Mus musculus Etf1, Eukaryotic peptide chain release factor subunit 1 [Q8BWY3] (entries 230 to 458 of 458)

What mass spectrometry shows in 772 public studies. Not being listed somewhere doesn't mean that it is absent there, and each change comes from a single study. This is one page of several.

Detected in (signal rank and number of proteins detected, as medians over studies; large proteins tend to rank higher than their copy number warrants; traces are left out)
- MH22a cells	rank 1500 of 6300 (1 study)
- cardiac endothelial cells	rank 860 of 2100 (1 study)
- cortical GFP-negative cells	rank 1200 of 3900 (2 studies, 1000 to 1300)
- hippocampal graft (Homo sapiens with Mus musculus)	rank 1600 of 7600 (1 study)
- neural retina	rank 1500 of 6200 (2 studies, 1300 to 1700)
- cortical cultures	rank 1200 of 4200 (1 study)
- intestine	rank 1500 of 6000 (4 studies, 560 to 2500)
- hippocampal slice culture	rank 810 of 1800 (1 study)
- sciatic nerve	rank 1400 of 5500 (6 studies, 500 to 2200)
- calvaria	rank 1300 of 4600 (1 study)
- pulmonary artery smooth muscle cells	rank 920 of 2200 (1 study)
- subcutaneous white adipose tissue	rank 1500 of 6100 (3 studies, 1300 to 2000)
- splenic CD4+ T cells	rank 810 of 1700 (1 study)
- glomerulus	rank 1300 of 4200 (5 studies, 1200 to 1800)
- astrocytes	rank 1600 of 6800 (2 studies, 590 to 2700)
- primary neurons	rank 1900 of 9200 (1 study)
- heart left ventricle	rank 1300 of 4200 (5 studies, 810 to 1800)
- cecum	rank 1300 of 4200 (1 study)
- 1-cell embryo	rank 900 of 2000 (2 studies, 880 to 920)
- liver endothelial cells	rank 1300 of 4100 (1 study)
- C2C12 myoblasts	rank 830 of 1700 (1 study)
- forearm bone	rank 1600 of 6400 (1 study)
- small intestine	rank 1600 of 6000 (2 studies, 1400 to 1800)
- large intestine	rank 1800 of 7300 (1 study)
- Y1 cells	rank 1200 of 3400 (1 study)
- brown adipose tissue	rank 1400 of 4500 (10 studies, middle half 1300 to 1700)
- colonic mucus	rank 820 of 1500 (1 study)
- cerebellum	rank 1700 of 6000 (7 studies, 1100 to 2900)
- soleus muscle	rank 1500 of 4900 (4 studies, 1300 to 1800)
- pelvis	rank 1700 of 6100 (1 study)
- nucleus accumbens	rank 1600 of 5400 (1 study)
- prostate	rank 1200 of 3100 (2 studies)
- cortical projection neurons	rank 820 of 1400 (1 study)
- back skin	rank 1300 of 3600 (1 study)
- frontal cortex	rank 1600 of 5400 (2 studies, 1200 to 2000)
- primary hepatocytes	rank 1600 of 4900 (2 studies, 900 to 2200)
- bone marrow-derived macrophages (Mus musculus with Mycobacterium avium)	rank 1000 of 2100 (1 study)
- gonadal adipose tissue	rank 1800 of 6400 (1 study)
- kidney tubules	rank 1800 of 6100 (2 studies, 1700 to 1800)
- 2-cell embryo	rank 980 of 1800 (2 studies, 960 to 1000)
- striatum	rank 1700 of 5700 (7 studies, 1100 to 2600)
- prefrontal cortex	rank 1700 of 5600 (4 studies, 1100 to 2300)
- heart	rank 1400 of 3800 (26 studies, middle half 1100 to 1700)
- mesangial cells	rank 1400 of 3500 (1 study)
- skeletal muscle	rank 1400 of 3500 (12 studies, middle half 1300 to 1500)
- oocytes and preimplantation embryos	rank 1200 of 2600 (1 study)
- trachea	rank 840 of 1300 (1 study)
- femur	rank 1900 of 6200 (1 study)
- visceral adipose tissue	rank 1900 of 6300 (2 studies, 1500 to 2200)
- metaphase II oocytes	rank 950 of 1600 (1 study)
- brain	rank 1700 of 5300 (40 studies, middle half 1400 to 2100)
- synovial fluid	rank 1000 of 2000 (1 study)
- colon crypt stem cells	rank 960 of 1600 (1 study)
- subcutaneous adipose tissue	rank 1900 of 6200 (2 studies, 1600 to 2200)
- hippocampus	rank 1600 of 4500 (37 studies, middle half 1400 to 1900)
- glomerular endothelial cells	rank 1600 of 4000 (1 study)
- cochlea	rank 890 of 1300 (1 study)
- kidney (Mus musculus with Mouse kidney parvovirus)	rank 1100 of 2100 (1 study)
- Hoxb8-derived neutrophils	rank 1600 of 3900 (1 study)
- blood plasma	rank 1000 of 1700 (2 studies, 750 to 1300)
- quadriceps muscle	rank 1700 of 4700 (2 studies, 1600 to 1800)
- forepaw	rank 1500 of 3500 (1 study)
- corpus callosum	rank 1800 of 5100 (2 studies, 1700 to 1900)
- bone marrow-derived dendritic cells	rank 1400 of 2900 (2 studies, 1000 to 1700)
- colon enterocytes	rank 1000 of 1500 (1 study)
- colon absorptive progenitor cells	rank 1100 of 1600 (1 study)
- gastrocnemius muscle	rank 1500 of 3400 (5 studies, 1300 to 1800)
- cerebral cortex	rank 1800 of 5000 (11 studies, middle half 1800 to 2100)
- tendon	rank 1400 of 3000 (2 studies, 370 to 2500)
- alveolar type 2 cells	rank 1600 of 3700 (1 study)
- retina	rank 1900 of 4800 (7 studies, 1200 to 3100)
- mixed forebrain culture	rank 1600 of 3300 (1 study)
- dorsal root ganglion macrophages	rank 1200 of 1900 (1 study)
- dentate gyrus	rank 1700 of 3800 (2 studies, 1200 to 2200)
- heart infarct border zone	rank 1500 of 2900 (1 study)
- triceps brachii muscle	rank 1300 of 2000 (1 study)
- cerebrospinal fluid	rank 1200 of 1800 (1 study)
- kidney abscess (Mus musculus with Staphylococcus aureus)	rank 1300 of 2100 (1 study)
- abscess interface (Mus musculus with Staphylococcus aureus)	rank 1300 of 2200 (1 study)
- induced regulatory T cells	rank 1800 of 3800 (1 study)
- brainstem	rank 2000 of 5000 (2 studies, 1200 to 2900)
- aortic root	rank 1400 of 2400 (1 study)
- EpH4 cells	rank 1200 of 1800 (1 study)
- intestinal crypts	rank 1800 of 3800 (2 studies, 1400 to 2100)
- sperm	rank 2000 of 4600 (2 studies, 1800 to 2300)
- cultured hippocampal neurons	rank 2000 of 4400 (1 study)
- circle of Willis	rank 1900 of 4000 (1 study)
- ventral tegmental area	rank 1800 of 3200 (1 study)
- superior mesenteric artery	rank 1500 of 2400 (1 study)
- bone marrow-derived dendritic cells (Mus musculus with Murine coronavirus)	rank 1600 of 2600 (1 study)
- brain endothelial cells	rank 2100 of 4300 (5 studies, 1700 to 2900)
- spinal cord	rank 1900 of 3400 (4 studies, 1200 to 2100)
- cortex	rank 2600 of 5400 (2 studies, 1900 to 3300)
- muscle-tendon junction	rank 2200 of 3400 (1 study)
- liver-recruited macrophages	rank 3100 of 4600 (1 study)

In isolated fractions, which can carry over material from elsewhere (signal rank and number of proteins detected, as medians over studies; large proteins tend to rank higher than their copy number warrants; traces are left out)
- stem cells, chromatin	rank 290 of 4300 (1 study)
- embryonic fibroblasts, chromatin gradient fraction 4	rank 210 of 1900 (1 study)
- bone marrow, cytoplasm	rank 420 of 7300 (1 study)
- bone marrow neutrophils, neutrophil extracellular traps (Mus musculus with SFTS virus)	rank 350 of 4200 (1 study)
- embryonic stem cells, cytosol	rank 320 of 3300 (1 study)
- neocortex, polysomes	rank 260 of 2000 (1 study)
- embryonic fibroblasts, culture medium	rank 280 of 2300 (2 studies, 130 to 440)
- C2C12 cells, cytoplasm	rank 520 of 6900 (1 study)
- embryonic stem cells, nuclear extract	rank 360 of 2700 (1 study)
- mesothelial cells, cytosol	rank 460 of 4200 (1 study)
- gonadal white adipocytes, culture medium	rank 590 of 6900 (1 study)
- liver, extracellular vesicles	rank 260 of 1400 (1 study)
- cancer-associated fibroblasts, culture medium	rank 430 of 3400 (1 study)
- fibroblasts, culture medium	rank 340 of 1900 (2 studies, 330 to 350)
- small intestinal epithelial cells, cytosol	rank 580 of 4900 (1 study)
- bone marrow neutrophils, neutrophil extracellular traps	rank 580 of 4600 (1 study)
- pancreatic cancer cells, culture medium	rank 470 of 2800 (1 study)
- embryonic fibroblasts, chromatin gradient fraction 3	rank 280 of 990 (1 study)
- primary myoblasts, cytoplasm	rank 580 of 3800 (1 study)
- MIN6 cells, culture medium	rank 310 of 1100 (1 study)
- blood plasma, extracellular vesicles	rank 400 of 1700 (2 studies, 400 to 410)
- embryonic fibroblasts, chromatin gradient fraction 2	rank 450 of 1900 (1 study)
- liver, cytoplasm	rank 860 of 6600 (1 study)
- astrocytes, culture medium	rank 620 of 3400 (1 study)
- embryonic fibroblasts, membranes	rank 650 of 3700 (1 study)
- embryonic fibroblasts, cytoplasm	rank 480 of 2000 (1 study)
- iKras PDAC cells, OOPS organic phase	rank 580 of 2800 (1 study)
- MC38 cells, culture medium	rank 470 of 1800 (1 study)
- hepatic stellate cells, cytosol	rank 670 of 3100 (1 study)
- iKras PDAC cells, RNA-bound proteins (OOPS interface)	rank 610 of 2600 (1 study)
- cortical neurons, membranes	rank 550 of 2100 (1 study)
- brain endothelial cells, culture medium	rank 540 of 2000 (1 study)
- cortical cultures, culture medium	rank 600 of 2500 (1 study)
- embryonic stem cells, chromatin	rank 710 of 3400 (4 studies, 560 to 1100)
- epiblast stem cells, chromatin	rank 780 of 4000 (1 study)
- frontal cortex, synaptosomes	rank 680 of 3000 (1 study)
- T-cell blasts, T-cell immunological synaptosomes	rank 730 of 3300 (1 study)
- pluripotent stem cells, chromatin	rank 950 of 5600 (1 study)
- brain microvessels, microvascular fragments	rank 1200 of 9100 (1 study)
- pancreas, soluble fraction	rank 810 of 4000 (1 study)
- cortical neuron neurites, neurites	rank 890 of 4500 (1 study)
- embryonic stem cells, nucleus	rank 870 of 4200 (3 studies, 520 to 1000)
- J774 macrophages, light membranes	rank 770 of 3100 (1 study)
- cortical cultures, culture medium (Mus musculus with Human alphaherpesvirus 1)	rank 740 of 2600 (1 study)
- liver, nuclear extract	rank 1200 of 6500 (1 study)
- T-cell blasts, exosomes	rank 840 of 3100 (1 study)
- liver, mitochondria	rank 790 of 2700 (1 study)
- MH-S cells, extracellular vesicles	rank 1000 of 4300 (1 study)
- cerebral cortex, synaptosomes	rank 1100 of 4800 (1 study)
- heart, membranes	rank 1100 of 4900 (1 study)
- gastrocnemius muscle, soluble fraction	rank 1000 of 4300 (1 study)
- inferior colliculus, synaptosome-enriched P2 fraction	rank 1100 of 4700 (1 study)
- hippocampus, synaptosomes	rank 1100 of 4800 (1 study)
- cortical neuron soma, soma	rank 1200 of 5800 (1 study)
- mesothelial cells, membranes	rank 1300 of 6000 (1 study)
- liver, membranes	rank 1000 of 3400 (1 study)
- hippocampus, cytosol	rank 1600 of 7800 (1 study)
- small intestinal epithelial cells, membranes	rank 1500 of 6400 (1 study)
- heart left ventricle, soluble fraction	rank 1100 of 3800 (1 study)
- lung, nuclear extract	rank 1600 of 7400 (1 study)
- bone marrow, membranes	rank 1800 of 8500 (1 study)
- kidney, nuclear extract	rank 1700 of 7200 (1 study)
- brain and spinal cord, myelin	rank 1300 of 4400 (1 study)
- cerebral cortex, cytosol	rank 1900 of 8200 (1 study)
- cerebral cortex, synaptoneurosomes	rank 2200 of 8600 (1 study)

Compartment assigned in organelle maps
- cytoplasm	liver

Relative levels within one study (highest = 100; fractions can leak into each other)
- blastocyst 100, morula 50, 8-cell embryo 38, 4-cell embryo 31, down to 2-cell embryo 18
- liver 100, kidney 55, brain 43
- thymus 100, spleen 43, lung 8, kidney 2
- blastocyst 100, morula 99, 8-cell embryo 74, 4-cell embryo 70, down to late 1-cell embryo 47
- BV-2 cells 100, cultured microglia 89, microglia 41
- liver 100, kidney 78, brain 51
- bone marrow 100, spleen 78, liver 75, stomach 71, down to heart 33
- paw skin 100, dorsal root ganglion 55, sciatic nerve 34, dorsal spinal cord 30
- fractions of neural stem cells: cytosol 100, whole 67, nucleus 27
- fractions of 4T1 cells: large extracellular vesicles 100, 2800 g pellet 81, blebbisomes 78, small extracellular vesicles 56, down to motile vesicles 37

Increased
- aorta arch of adult male Ldlr-/- mice | high-fat diet vs normal chow diet | 4.5x (n=5)
- primary B cells from mouse lymph nodes, activated in culture | LPS + IL-4 stimulation vs naive | 3.6x (n=3)
- primary B cells from mouse lymph nodes | activated vs naive | 4.1x (n=3)
- CD19+ B cells sorted from lymph nodes of adult C57BL/6 mice | LPS and IL-4 (24 h) vs naive | 3x (n=3)
- B cells purified from lymph nodes of adult C57BL/6 mice | anti-CD40 (40 h) vs naive | 2.1x (n=3)
- B cells purified from lymph nodes of adult C57BL/6 mice | anti-CD40 + IL-4 (40 h) vs naive | 2.1x (n=3)
- B cells purified from lymph nodes of adult C57BL/6 mice | anti-IgM (40 h) vs naive | 4.3x (n=3)
- B cells purified from lymph nodes of adult C57BL/6 mice | anti-IgM + anti-CD40 (40 h) vs naive | 4.4x (n=3); this study has 2 more such comparisons
- naive CD4 T cells sorted from lymph nodes of mice | 24 h anti-CD3/CD28 activation vs resting, wild type | 2.5x (n=3)
- activated CD8+ T cells from mice | NAE1 knockout vs wild type | 1.6x (n=4)
- CD8+ T cells from wild-type mice | CD3/CD28 stimulation for 48 h vs not stimulated, Foxk1 knockout | 2x (n=4)
- mouse embryonic stem cells (E14TG2a) differentiated towards epiblast-like cells | 48 h of epiblast-like cell induction vs untreated | 1.5x (n=4)
- mouse E14Tg2a embryonic stem cells | serum/LIF steady state vs 2iL ground state | 1.6x (n=3)
- mouse E14Tg2a embryonic stem cells | epiblast-like stem cells (72 h) vs 2iL ground state | 1.6x (n=3)
- mouse E14Tg2a embryonic stem cells | 2iL to serum/LIF for 3 days vs 2iL | 1.7x (n=3)
- mouse E14Tg2a embryonic stem cells | 2iL to serum/LIF for 7 days vs 2iL | 1.5x (n=3)
- femoral diaphysis of C57BL/6J mice flown on the International Space Station | microgravity vs artificial 1 g, both during spaceflight | 1.7x (n=5)
- heart tissue of mice | heterozygous Chchd10 mutant knock-in vs wild type | 1.4x (n=4)
- J774.2 mouse macrophage cells | Mycobacterium tuberculosis infection (MOI 5, 24 h) vs uninfected | 2x (n=3)
- mitochondria isolated from liver of adult C3H/HeJ mice | DEN-induced tumor vs saline-treated liver | 1.6x (n=8)
- mitochondria isolated from liver of adult C3H/HeJ mice | DEN-induced tumor vs nontumor tissue of DEN-treated mice | 2.1x (n=9)
- allograft tumors of mouse melanoma cells grown in C57BL/6 mice | Ndufs4 knockout vs non-targeting control | 1.3x (n=4)
- naive CD4+ T cells purified from spleens of mice | 24 h activation with anti-CD3/CD28 vs resting, young mice | 2.3x (n=3)
- mouse NIH-3T3 fibroblasts | valinomycin vs vehicle | 2.8x (n=3)
- primary hepatocytes isolated from liver of adult male C57BL/6NTac mice and 2D-cultured vs liver of adult male C57BL/6NTac mice | 24 h 2D culture of primary hepatocytes vs whole liver | 1.6x (n=8)
- phagosomes isolated from RAW264.7 mouse macrophages | IFN-γ activation vs resting | 2.8x (n=3)
- flow-sorted splenic CD4+ T cells from Plasmodium chabaudi-infected mice at day 6 of infection | activated (CD11a-positive) vs control (CD11a-negative) CD4+ T cells, in wild-type mice | 1.8x (n=3)
- flow-sorted splenic CD4+ T cells from Plasmodium chabaudi-infected mice at day 6 of infection | activated (CD11a-positive) vs control (CD11a-negative) CD4+ T cells, in P2rx7 knockout mice | 1.7x (n=3)
- subcutaneous white adipose tissue of adult male C57BL/6 mice | high-fat diet in low responders vs control diet | 1.5x (n=5)

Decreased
- secreted proteins in concentrated culture supernatant of mouse 9091 pancreatic cancer cells | trametinib plus nintedanib (7 days) vs untreated | 1.9x (n=3)
- splenic follicular B cells from mice, sorted and activated in culture with anti-IgM and IL-4 for 24 h | Myc knockout vs control | 1.8x (n=3)
- brain of C57BL/6J mice | 4 weeks vs 1 week of age | 1.9x (n=9)
- mouse embryonic fibroblasts and early iPSC colonies during reprogramming with Yamanaka factors | CYLD-deficient vs wild-type, day 3 of reprogramming | 1.7x (n=3)
- mouse embryonic fibroblasts and early iPSC colonies during reprogramming with Yamanaka factors | CYLD-deficient vs wild-type, day 4 of reprogramming | 2.1x (n=3)
- chromatin purified by SPACE from 46C mouse embryonic stem cells | 2i + LIF medium vs serum + LIF medium | 1.8x (n=2)
- ribosome-associated proteins enriched by RAPIDASH from mouse E14 embryonic stem cells vs ribosome-containing sucrose cushion pellet from mouse E14 embryonic stem cells | RAPIDASH eluate vs sucrose cushion pellet | 1.8x (n=3)
- polysome fraction from neocortex of CD-1 mice | E17 vs E15.5 | 1.8x (n=3)
- mouse NIH-3T3 fibroblasts | valinomycin with oleic acid vs valinomycin alone | quantified only in Valinomycin (n=3)
- back skin of mice | old vs young | 1.6x (n=4)

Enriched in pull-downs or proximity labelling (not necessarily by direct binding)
- control-antibody and anti-ESRRB chromatin immunoprecipitates from crosslinked mouse E14 embryonic stem cells | anti-ESRRB IP vs control antibody IP, asynchronous cells | quantified only in Asyn ESRRB IP (n=3)
- TRAP eluates from hearts of RiboTag mice | HA ribosome pull-down vs control without HA, sham surgery | 2.7x (n=4)
- TRAP eluates from hearts of RiboTag mice | HA ribosome pull-down vs control without HA, after transverse aortic constriction | 3.5x (n=4)

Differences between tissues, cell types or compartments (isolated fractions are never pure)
- extracellular vesicles from mouse 4T1 breast cancer cells | MoVes vs large EVs | 3.1x lower (n=3)
- Mus musculus | brain capillary fraction vs whole brain lysate | 2.4x lower (n=4)
- Mus musculus | dorsal spinal cord vs dorsal root ganglia | 1.8x lower (n=6)
- Mus musculus | kidney vs brain | 1.5x higher (n=2)
- Mus musculus nuclear extract | kidney vs liver, ZT4 | 1.5x lower (n=3)
- Mus musculus nuclear extract | kidney vs liver, ZT7 | 1.6x lower (n=3)
- Mus musculus | liver vs brain | 2.3x higher (n=2)
- Mus musculus | liver vs brain | 2x higher (n=2)
- Mus musculus nuclear extract | lung vs liver, ZT7 | 2x lower (n=3)
- mouse neural stem cells | nucleus vs whole cell input | 2.4x lower (n=4)
- mouse neural stem cells | nucleus vs cytosol | 3.7x lower (n=4)
- Mus musculus | epithelial cell-enriched fraction vs whole jejunum tissue | 1.8x lower (n=9)
- Mus musculus T-cell blasts | TIS vs parental cell lysate | 1.7x lower (n=3)
- Mus musculus T-cell blasts | TIS vs parental cell lysate | 2x lower (n=3)
- Mus musculus T-cell blasts | exosomes vs parental cell lysate | 1.6x higher (n=3)
- Mus musculus | thymus vs spleen | 2x higher (n=3)